# A0A480LR40 (Tricarboxylate transport protein, mitochondrial isoform a), Sus scrofa

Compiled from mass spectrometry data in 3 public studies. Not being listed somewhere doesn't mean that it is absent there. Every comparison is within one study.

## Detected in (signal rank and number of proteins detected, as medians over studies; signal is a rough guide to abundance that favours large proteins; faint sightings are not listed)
- pituitary gland: rank 1200 of 6400 (1 study)
- oocytes: rank 960 of 1700 (1 study)

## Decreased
- 240 days vs 60 days of age [backfat of Ningxiang barrow pigs]: 1.4× (n=3)
- 360 days vs 60 days of age [backfat of Ningxiang barrow pigs]: 1.6× (n=3)